# Gallus gallus ATP2B2 (Calcium-transporting ATPase)

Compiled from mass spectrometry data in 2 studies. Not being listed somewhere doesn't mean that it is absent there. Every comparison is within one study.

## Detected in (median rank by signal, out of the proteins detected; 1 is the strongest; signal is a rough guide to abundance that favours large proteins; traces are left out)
• brain — no. 700 of 6300 (1 study)

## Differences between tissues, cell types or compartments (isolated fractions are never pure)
• migrasomes (collagen) vs cell body, in Gallus gallus embryo cells: 2.4× higher (n=3)
• migrasomes (trypsin) vs cell body, in Gallus gallus embryo cells: 2.3× higher (n=2)